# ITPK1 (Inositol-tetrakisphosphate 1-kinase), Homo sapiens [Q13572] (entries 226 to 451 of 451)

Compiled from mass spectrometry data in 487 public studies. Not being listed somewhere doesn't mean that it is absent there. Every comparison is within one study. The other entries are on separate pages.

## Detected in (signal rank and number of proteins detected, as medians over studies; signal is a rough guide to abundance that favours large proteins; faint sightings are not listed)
- NT2-D1 cells  #3300 of 4800 (1 study)
- LGG275 astrocytoma cells  #3500 of 5300 (1 study)
- cerebral organoids  #3800 of 6100 (4 studies, 3000 to 4500)
- embryoid bodies  #4700 of 9500 (1 study)
- A375R cells  #3600 of 5600 (1 study)
- HCCLM3 cells  #3700 of 5800 (1 study)
- lung  #4600 of 8800 (3 studies, 3300 to 5100)
- KG-1 cells  #3800 of 6000 (1 study)
- Calu-3 cells  #4200 of 7400 (2 studies, 3400 to 5100)
- induced neurons  #4100 of 7000 (4 studies, 2100 to 4200)
- T-ALL cells  #4200 of 7500 (1 study)
- MM1 cells  #3900 of 6400 (2 studies, 3700 to 4100)
- MDA-MB-468 cells  #4000 of 6700 (3 studies, 2900 to 4600)
- Ishikawa cells  #3600 of 5400 (2 studies, 2600 to 4600)
- AML cells  #4000 of 6600 (1 study)
- HFFF2 cells (Homo sapiens with Human betaherpesvirus 5)  #4100 of 6800 (1 study)
- medulloblastoma tumor  #4500 of 8300 (1 study)
- MAST109 cells  #4600 of 8700 (1 study)
- SK-N-BE(2) cells  #4300 of 7600 (1 study)
- A549-ACE2 cells  #3600 of 5400 (2 studies, 3600 to 3700)
- T cells  #3600 of 5100 (1 study)
- KG-1a cells  #3800 of 6000 (1 study)
- SH-SY5Y cells  #4300 of 7500 (11 studies, middle half 3800 to 5000)
- placenta barrier model  #4200 of 7200 (1 study)
- iPSC-derived dopaminergic neurons  #4700 of 8800 (1 study)
- K562 cells  #4300 of 7200 (8 studies, middle half 3400 to 4800)
- lentoid bodies  #4700 of 8700 (1 study)
- luminal progenitor cells  #3900 of 5800 (1 study)
- A549-ACE2 cells (Homo sapiens with Severe acute respiratory syndrome-related coronavirus)  #3800 of 5700 (1 study)
- COR-L24 cells  #4700 of 8500 (1 study)
- neural stem cells  #4700 of 8400 (2 studies, 3600 to 5700)
- OCI-AML3 cells  #4000 of 6000 (1 study)
- ovarian clear cell carcinoma cells  #4000 of 6100 (1 study)
- vertebra  #3900 of 5700 (1 study)
- 293T cells (Homo sapiens with Severe acute respiratory syndrome coronavirus 2)  #4500 of 7600 (1 study)
- THP-1 cells  #4100 of 6200 (3 studies, 1300 to 4100)
- 293T cells  #4500 of 7600 (1 study)
- RC-K8 cells  #4600 of 7800 (1 study)
- U-87 MG cells  #4600 of 7900 (2 studies, 4400 to 4800)
- hTERT RPE-1 cells  #4600 of 7800 (2 studies, 4400 to 4700)
- liver  #4200 of 6600 (4 studies, 3100 to 5500)
- KBM-7 cells  #4500 of 7500 (1 study)
- A549-ACE2 cells (Homo sapiens with Severe acute respiratory syndrome coronavirus 2)  #3900 of 5700 (3 studies, 3500 to 4400)
- pancreatic islets  #4400 of 6900 (1 study)
- kidney tubulointerstitium  #4300 of 6800 (1 study)
- H460 cells  #4200 of 6500 (1 study)
- iPSC-derived cardiomyocytes  #4300 of 6500 (3 studies, 3500 to 4500)
- renal proximal tubular epithelial cells (Homo sapiens with BK polyomavirus)  #4600 of 7500 (1 study)
- HMy2.C1R cells  #4700 of 7700 (1 study)
- renal proximal tubular epithelial cells  #4600 of 7500 (1 study)
- Caco-2 cells  #4600 of 7400 (1 study)
- HaCaT cells (Homo sapiens with Human alphaherpesvirus 1)  #4400 of 6600 (1 study)
- OECM-1 cells  #4500 of 6700 (1 study)
- HUVEC  #5200 of 8900 (2 studies, 4400 to 5900)
- HFFF-TERT fibroblasts (Homo sapiens with Human betaherpesvirus 5)  #4800 of 7800 (1 study)
- osteosarcoma cells  #4700 of 7100 (1 study)
- cholangiocytes  #4800 of 7500 (1 study)
- CD34+ hematopoietic stem/progenitor cells  #4700 of 7000 (1 study)
- iPSC-derived retinal pigment epithelium  #4900 of 7600 (1 study)
- skin organoid epidermis  #4700 of 7100 (1 study)
- SK-MEL-147 cells  #5000 of 8000 (1 study)
- iPSC-derived cardiac cells  #4700 of 6800 (1 study)
- MEG-01 cells  #4900 of 7400 (1 study)
- mesangial cells  #4700 of 6800 (1 study)
- HT-1080 cells  #5300 of 8500 (2 studies, 5100 to 5500)
- cancer cell lines  #4900 of 7300 (1 study)
- BLM cells  #5000 of 7700 (1 study)
- bone marrow mesenchymal stem cells  #4800 of 7100 (1 study)
- aortic endothelial cells  #5300 of 8600 (1 study)
- Huh7 cells  #5000 of 7600 (5 studies, 2700 to 6500)
- osteoblasts  #4900 of 7100 (1 study)
- Huh7 cells (Homo sapiens with Severe acute respiratory syndrome coronavirus 2)  #5100 of 7600 (1 study)
- KYSE-270 cells  #5400 of 8300 (1 study)
- breast  #5100 of 7300 (1 study)
- brain endothelial cells  #5500 of 8500 (1 study)
- KCNR cells  #5600 of 8700 (1 study)
- MIA PaCa-2 cells  #5600 of 8600 (1 study)
- lung endothelial cells  #5800 of 8500 (1 study)
- blood outgrowth endothelial cells  #5800 of 8300 (1 study)
- D283 Med cells  #6200 of 9600 (1 study)
- PANC-1 cells  #5900 of 8600 (1 study)
- kidney tubular epithelial cells  #6100 of 9200 (1 study)
- 1321N1 cells  #6600 of 11000 (1 study)
- cardiac endothelial cells  #5900 of 8400 (1 study)

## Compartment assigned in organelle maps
- cytosol  U2OS cells, Flp-In 293 cells, HEK293 cells, SGBS adipocytes, SGBS preadipocytes, iNeurons, A549 cells

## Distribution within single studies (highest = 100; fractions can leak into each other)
- LCC2 cells 100, HCC1937 cells 59, SK-BR-3 cells 54, MCF7 cells 52, down to HCC1569 cells 28
- MDA-MB-453 cells 100, HCC1937 cells 99, HCC2157 cells 88, MDA-MB-231 cells 60, down to HCC1599 cells 51
- induced pluripotent stem cells 100, foreskin fibroblasts 35, embryoid bodies 27
- embryonic stem cells 100, foreskin fibroblasts 45, embryoid bodies 44
- embryonic stem cells 100, embryoid bodies 58, foreskin fibroblasts 55
- TANOUE cells 100, TALL-104 cells 87, CCRF-HSB-2 cells 75, MOLT-16 cells 69, down to COG-LL-402h cells 27
- induced pluripotent stem cells 100, HUVEC 22
- CAL-33 cells 100, HEK293T cells 67, Jurkat cells 43, SK-N-AS cells 30
- adipocytes 100, white adipose tissue 89, stromal vascular fraction 43
- HCT116 cells 100, HEK293T cells 68, RPE1 cells 54, U2OS cells 49
- HuH-1 cells 100, HuH-6 cells 75, PLC/PRF/5 cells 58, PH5CH hepatocytes 57, down to Huh7 cells 22
- MCF7 cells 100, NCI-H2030 cells 88, SK-MEL-2 cells 61, LPS141 cells 51, down to NCI-H1975 cells 9
- SW1990 cells 100, HPAC cells 43, AsPC-1 cells 43, MIA PaCa-2 cells 5, down to PANC-1 cells 1
- HuH-1 cells 100, Huh-6 cells 75, PH5CM-LTb1 cells 72, PLC/PRF/5 cells 58, down to Huh7 cells 22
- CaOV3 cells 100, SK-OV-3 cells 88, IGROV1 cells 78, OVSAHO cells 48, down to ES-2 cells 15
- NOMO-1 cells 100, MOLM-16 cells 30, K562 cells 24

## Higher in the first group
- human 22Rv1 prostate cancer cells vs human RWPE-1 benign prostate epithelial cells; 22Rv1 prostate cancer cells vs benign RWPE-1 cells, both in MEM: 2-fold (n=3)
- human 22Rv1 prostate cancer cells expressing CRISPRi; PTGES3 CRISPRi knockdown vs control sgRNA: 4.5-fold (n=3)
- human A549 lung adenocarcinoma cells; dexamethasone (1 µM, 48 h) vs untreated: 1.6-fold (n=4)
- human ASC/TERT1 adipose-derived mesenchymal stem cells carrying an empty vector; osteogenic induction for 14 days vs growth medium (day 0), mock control cells: 1.9-fold (n=3)
- human ASC/TERT1 adipose-derived mesenchymal stem cells carrying a control shRNA vector; osteogenic induction for 14 days vs growth medium (day 0), control shRNA cells: 3.2-fold (n=3)
- primary B cells isolated from human peripheral blood and cultured; EBV infection (4 days) vs uninfected: 2.2-fold (n=3)
- primary B cells isolated from human peripheral blood and cultured; EBV infection (7 days) vs uninfected: 2.4-fold (n=3)
- primary B cells isolated from human peripheral blood and cultured; EBV infection (14 days) vs uninfected: 2.3-fold (n=3)
- primary B cells isolated from human peripheral blood and cultured; EBV infection (28 days) vs uninfected: 2.8-fold (n=3)
- human Calu-3 cells; SARS-CoV-2 infection (24 h) vs mock: 1.6-fold (n=3)
- differentiated epithelial cells of human colon organoids grown in vitro vs stem cells of human colon organoids grown in vitro; differentiated cells vs stem cells: 1.6-fold (n=3)
- human induced pluripotent stem cells 201B7 vs human dermal fibroblasts HDF1388 in culture; iPSC 201B7 vs parental dermal fibroblasts: 4.6-fold (n=3)
- human induced pluripotent stem cells differentiated into keratinocytes in culture; passage 0 vs day 17 of differentiation: 1.6-fold (n=5)
- liver tissue from patients with hepatocellular carcinoma; hepatocellular carcinoma tumor vs adjacent non-tumor tissue: 2.2-fold (n=124)
- human LN-229 glioblastoma cells stably expressing shRNA; HOTAIRM1 shRNA knockdown vs non-target shRNA: 1.7-fold (n=4)
- human LNCaP prostate cancer cells grown as 3D organoids in matrix; bicalutamide-resistant vs parental: 1.5-fold (n=4)
- human LNCaP prostate cancer cells grown as 3D organoids in matrix; apalutamide-resistant vs parental: 2.1-fold (n=4)
- human LNCaP prostate cancer cells vs human RWPE-1 benign prostate epithelial cells; LNCaP prostate cancer cells vs benign RWPE-1 cells, both in MEM: 2.7-fold (n=3)
- human MCF7 breast cancer cells; miR-200c knockout vs wild type, both treated with 5 µM doxorubicin for 6 h: 1.6-fold (n=3)
- human MDA-MB-231 breast cancer cells; palbociclib (7 days) vs DMSO, in serum-containing medium: 1.6-fold (n=2)
- human MDA-MB-231 breast cancer cells; palbociclib (7 days) vs DMSO, serum-free medium for the last 24 h: 1.6-fold (n=3)
- human RPE1 cells arrested in G1 with palbociclib; palbociclib alone (enlarged) vs palbociclib plus Torin1 for 6 days: 1.7-fold (n=3)
- human RPE1 cells arrested in G1 with palbociclib; enlarged cells vs contact-inhibited cells, both in palbociclib for 6 days: 1.6-fold (n=3)
- human SH-SY5Y neuroblastoma cells; differentiated vs undifferentiated, wild type: 5.3-fold (n=3)
- tissue-engineered human veins; reconditioning with whole blood vs decellularized: 1.5-fold (n=15)

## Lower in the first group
- migrasomes purified from human 786-O renal carcinoma cells; ITM2B knockdown vs control: 2.8-fold (n=3)
- human A375 melanoma cells; vemurafenib (24 h) vs untreated: 1.6-fold (n=3)
- human A375 melanoma cells; CR-1-31-B (10 nM, 36 h) vs DMSO: 2-fold (n=4)
- BRAF-inhibitor-resistant human A375R melanoma cells selected with PLX4032; CR-1-31-B (10 nM, 36 h) vs DMSO: 1.8-fold (n=4)
- human A549 cells; PR8 wild-type influenza A virus infection vs mock: 1.5-fold (n=6)
- human A549 cells; influenza A virus infection (18 h) vs mock: 1.6-fold (n=3)
- human cerebral organoids derived from stem cells; day 25 vs day 0 of differentiation: 1.9-fold (n=4)
- human cerebral organoids derived from stem cells; day 43 vs day 0 of differentiation: 1.8-fold (n=4)
- human cerebral organoids derived from stem cells; day 70 vs day 0 of differentiation: 1.5-fold (n=4)
- human cerebral organoids derived from stem cells; day 120 vs day 0 of differentiation: 1.5-fold (n=4)
- embryoid bodies differentiated from human hi12 iPSCs vs human hi12 induced pluripotent stem cells; embryoid bodies vs iPSCs: 3.5-fold (n=3)
- embryoid bodies differentiated from human H9 embryonic stem cells vs human H9 embryonic stem cells; embryoid body differentiation vs undifferentiated stem cells: 2.3-fold (n=3)
- embryoid bodies differentiated from human HS980 embryonic stem cells vs human HS980 embryonic stem cells; embryoid body differentiation vs undifferentiated stem cells: 1.7-fold (n=3)
- laser-microdissected epithelial cells from human fallopian tube lesions and high-grade serous carcinoma; invasive carcinoma vs FOXJ1-negative epithelium: 1.6-fold (n=6)
- human HCCLM3 hepatocellular carcinoma cells; TGFB1 (10 ng/mL, 48 h) vs untreated: 2.5-fold (n=3)
- human HEK293 cells grown on glucose medium; Orf9b expression vs mock, in TOM70 knockdown cells: quantified only in TOM70 KD mock (n=4)
- human HEK293 cells; COX6B1 knockout vs wild type: 2.8-fold (n=3)
- human HEK293 cells; ATP5F1B knockout vs wild type: 2.4-fold (n=3)
- human HEK293 wild-type cells; hypoxia (1% O2, 1 week) vs normoxia (21% O2): 1.9-fold (n=3)
- human HFFF-TERT telomerase-immortalised foreskin fibroblasts; MVA infection with cytosine arabinoside (18 h) vs mock-infected: 1.4-fold (n=2)
- human HT-1080 cells; PSTK knockout vs wild type: 2.5-fold (n=5)
- human HT29 colorectal cancer cells; PHD2 and GSTP1 double knockout vs control: 1.8-fold (n=3)
- NP-40-soluble fraction of human IMR90 lung fibroblasts; replicative senescent vs proliferative, both ATP-supplemented: 1.7-fold (n=4)
- human IMR90 lung fibroblasts; replicative senescence vs proliferative cells: 1.8-fold (n=4)
- human IMR90 lung fibroblasts; replicative senescence vs proliferative, both treated with 8 uM Bortezomib for 4 h: 1.5-fold (n=4)
- induced hepatocytes differentiated from human iPSCs in culture vs human induced pluripotent stem cells; induced hepatocytes vs iPSCs, both control: quantified only in iPSC control (n=5)
- H9 human embryonic stem cells differentiating into induced neurons by NGN2 induction; day 1 vs day 0 of neuronal differentiation: 1.9-fold (n=2)
- H9 human embryonic stem cells differentiating into induced neurons by NGN2 induction; day 2 vs day 0 of neuronal differentiation: 2.7-fold (n=2)
- H9 human embryonic stem cells differentiating into induced neurons by NGN2 induction; day 4 vs day 0 of neuronal differentiation: 3.2-fold (n=2)
- H9 human embryonic stem cells differentiating into induced neurons by NGN2 induction; day 6 vs day 0 of neuronal differentiation: 3.7-fold (n=2); this study has 3 more such comparisons
- human iPSC-derived NGN2-induced glial-free excitatory neurons (igNeurons) differentiated from iPSCs; 9 days of differentiation vs undifferentiated iPSCs: 2-fold (n=3)
- human iPSC-derived NGN2-induced glial-free excitatory neurons (igNeurons) differentiated from iPSCs; day 40 neurons vs undifferentiated iPSCs: 2-fold (n=3)
- human iPSC-derived cells carrying doxycycline-inducible NGN2, cultured feeder-free; day 7 of neuronal induction vs undifferentiated iPSCs: 3.7-fold (n=3)
- human iPSC-derived cells carrying doxycycline-inducible NGN2, cultured feeder-free; day 14 of neuronal induction vs undifferentiated iPSCs: 3.2-fold (n=3)
- human iPSC-derived cardiomyocytes; day 60 vs day 5 of maturation, wild type: 2.6-fold (n=3)
- human induced pluripotent stem cells differentiated into keratinocytes in culture; day 17 of differentiation vs day 0: 3.5-fold (n=5)
- human KOLF2.1J iPSCs differentiated into neurons in culture; day 3 of neuronal differentiation vs undifferentiated iPSCs: 3.3-fold (n=5)
- human KOLF2.1J iPSCs differentiated into neurons in culture; day 7 of neuronal differentiation vs undifferentiated iPSCs: 2.9-fold (n=5)
- human KOLF2.1J iPSCs differentiated into neurons in culture; day 10 of neuronal differentiation vs undifferentiated iPSCs: 1.9-fold (n=5)
- human KOLF2.1J iPSCs differentiated into neurons in culture; day 14 of neuronal differentiation vs undifferentiated iPSCs: 2.7-fold (n=5); this study has 2 more such comparisons
- human NGN3-inducible iPSC-derived neurons (NGN3m line) differentiated in culture; day 1 vs day 0 of doxycycline-induced NGN3 differentiation: 1.7-fold (n=3)
- human Ff-I01 iPSCs differentiated into hepatocyte-like cells in 2D culture; day 4 of differentiation vs day 0 iPSCs: 3.5-fold (n=2)
- human Ff-I01 iPSCs differentiated into hepatocyte-like cells in 2D culture; day 7 of differentiation vs day 0 iPSCs: 4.9-fold (n=3)
- human Ff-I01 iPSCs differentiated into hepatocyte-like cells in 2D culture; day 9 of differentiation vs day 0 iPSCs: 5.4-fold (n=3)
- human Ff-I01 iPSCs differentiated into hepatocyte-like cells in 2D culture; day 11 of differentiation vs day 0 iPSCs: 6.4-fold (n=3); this study has 3 more such comparisons
- human LNCaP cells; compound T (48 h) vs DMSO: 1.9-fold (n=3)
- human MCF10A cells; TGF-β1 (10 days) vs untreated: 1.7-fold (n=2)
- human MCF-7 breast cancer cells; FGF2 (24 h) vs control: 1.7-fold (n=3)
- human MCF-7 breast cancer cells; FGF4 (24 h) vs control: 1.7-fold (n=3)
- human MCF-7 breast cancer cells FACS-sorted from 3D spheroids; co-culture with neural progenitor cells vs spheroids alone: 1.4-fold (n=4)
- human MCF7 breast cancer cells; long-term estrogen-deprived (LTED) vs parental, both serum-starved and unstimulated: 1.9-fold (n=3)
- human MCF7 breast cancer cells; tamoxifen-resistant (TAMR) vs parental, both serum-starved and unstimulated: 3.7-fold (n=3)
- human MCF7 breast cancer cells; long-term estrogen-deprived (LTED) cells in their own estrogen-free medium vs parental cells in normal medium: 1.7-fold (n=3)
- human MCF7 breast cancer cells; tamoxifen-resistant (TAMR) cells with 4-hydroxytamoxifen vs parental cells in normal medium: 2.7-fold (n=3)
- human MCF7 breast cancer cells; long-term estrogen deprivation vs parental regular medium: 2.2-fold (n=3)
- human MDA-MB-231 triple-negative breast cancer cells; radioresistant vs parental (radiosensitive): 1.9-fold (n=3)
- human MM.1S multiple myeloma cells; E14 (1 µM, 18 h) vs DMSO: 1.6-fold (n=4)
- human MOLM-14 acute myeloid leukemia cells; 100 nM crenolanib vs DMSO control: 2.9-fold (n=3)
- human MOLM-14 acute myeloid leukemia cells; crenolanib plus HPI-1 combination vs DMSO control: 1.4-fold (n=3)
- neural progenitor cells differentiated from human induced pluripotent stem cells vs human induced pluripotent stem cells; neural progenitor cells vs pluripotent stem cells: quantified only in iPSC (n=6)
- human OMM2.5 uveal melanoma cells expressing Cas9 with a doxycycline-inducible CDS2 sgRNA; doxycycline-induced CDS2 knockout vs DMSO vehicle: 1.3-fold (n=3)
- human PANC-1 pancreatic cancer cells; PRLX-93936 (500 nM, 10 h) vs DMSO: 1.6-fold (n=3)
- human PaTu-8902 pancreatic cancer cells; 5 uM brequinar (24 h) vs DMSO: 1.4-fold (n=3)
- human PaTu-8902 pancreatic cancer cells; 500 nM brequinar (7 days) vs DMSO: 1.6-fold (n=3)
- human PaTu-8902 pancreatic cancer cells; 5 uM brequinar (7 days) vs DMSO: 2.3-fold (n=3)
- human PC3 cells; compound T (48 h) vs DMSO: 1.6-fold (n=3)
- in vitro differentiated human SGBS adipocytes; 10 µM TBBPA vs DMSO (8 days): 3-fold (n=4)
- in vitro differentiated human SGBS adipocytes; 10 µM TCBPA vs DMSO (8 days): 1.8-fold (n=4)
- human SH-SY5Y neuroblastoma cells; retinoic acid then retinoic acid plus TPA in 10% FBS for 6 days vs undifferentiated: 3.7-fold (n=3)
- human SH-SY5Y neuroblastoma cells; retinoic acid then retinoic acid plus TPA in 3% FBS for 6 days vs undifferentiated: 3.5-fold (n=3)
- human SH-SY5Y neuroblastoma cells; differentiation for 10 days vs undifferentiated, wild type: 2.3-fold (n=3)
- human SK-ES-1 Ewing sarcoma cells with doxycycline-inducible EWSR1-FLI1 shRNA; doxycycline-induced EWSR1-FLI1 knockdown vs untreated: 1.8-fold (n=3)
- human pluripotent stem cells differentiating into cerebral organoids; 4 days vs 0 min of differentiation: 2-fold (n=4)
- human pluripotent stem cells differentiating into cerebral organoids; 8 days vs 0 min of differentiation: 2.2-fold (n=4)
- human SW620 colorectal cancer cells; oxaliplatin vs untreated, both with OGT knockdown: quantified only in siOGT (n=3)
- human SW620 colorectal adenocarcinoma cells; Pladienolide B (1.5 nM, 48 h) vs untreated: 1.3-fold (n=3)
- human naive pluripotent stem cells differentiated in 2D culture toward trophectoderm; 2% DMSO vs N2B27 medium without DMSO: 1.6-fold
- human U251 glioblastoma cells under continuous temozolomide treatment; temozolomide for 6 days vs untreated: 3.1-fold (n=5)
- human U251 glioblastoma cells under continuous temozolomide treatment; temozolomide for 10 days vs untreated: 2.4-fold (n=5)
- human U251 glioblastoma cells under continuous temozolomide treatment; temozolomide for 13 days vs untreated: 1.7-fold (n=5)
- human U2OS osteosarcoma cells; Nutlin-3a (24 h) vs DMSO, in parental cells: 1.8-fold (n=10)

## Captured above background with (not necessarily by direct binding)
- antibody-guided proximity-labeling pull-downs from human HEK293T cells; anti-TOMM20 antibody vs control IgG: 5.8-fold (n=3)
- Af1521 macrodomain pull-downs from human HEK293T cells expressing YFP-PARP14 vs empty control-bead pull-downs from human HEK293T cells expressing YFP-PARP14; Af1521 beads vs empty beads, with wild-type PARP14 expressed: quantified only in WT Af1521 (n=5, technical repeats)

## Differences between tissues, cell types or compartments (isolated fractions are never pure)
- Homo sapiens; primary adipocytes vs stromal vascular fraction: 2.1-fold higher (n=7)
- cortical brain tissue of healthy adult humans; isolated cerebral vessels vs bulk cortical tissue: 11-fold lower (n=4)
- Homo sapiens; fibroblasts vs iPSCs: 2.6-fold lower (n=3)
- Homo sapiens; foreskin fibroblasts vs H9 embryonic stem cells: 2.2-fold lower (n=3)
- Homo sapiens; foreskin fibroblasts vs HS980 embryonic stem cells: 1.8-fold lower (n=3)
- Homo sapiens; immortalized HCMEC/D3 cells vs primary HBMVEC: 2.3-fold higher (n=3)
- Homo sapiens HEK293F cells; nuclear fraction vs cytoplasmic fraction: quantified only in cytoplasm input (n=4)
- Homo sapiens; HLE cells vs PH5CH hepatocytes: 2.5-fold lower (n=3)
- Homo sapiens; HUVECs vs iPSCs: 4.3-fold lower (n=3)
- Homo sapiens; hiPS cells vs HEK293 cells, both carrying inducible KRAB-dCas9: 3-fold higher (n=3)
- Homo sapiens; KURAMOCHI vs CAOV3 cells: 2.4-fold lower (n=6)
- Homo sapiens; PC3 vs 22RV1 cells, both vehicle controls in full medium: 1.8-fold lower (n=2)
- Homo sapiens; RKO cells vs iPSCs: 1.4-fold higher (n=3)
- Homo sapiens; whole adipose tissue vs stromal vascular fraction: 2-fold higher (n=7)

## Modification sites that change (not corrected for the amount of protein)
- K17 acetylation (Q13572): human HAP1 cells; MS-275 (3 µM, 24 h) vs untreated: 1.4-fold higher (n=3)
- S396 phosphorylation (Q13572): human BE(2)-C MYCN-amplified neuroblastoma cells; vincristine vs untreated: 4.2-fold higher (n=3)
- S396 phosphorylation (Q13572): human BT-474 cells; 10% serum (10 min) vs untreated: 1.6-fold lower (n=4)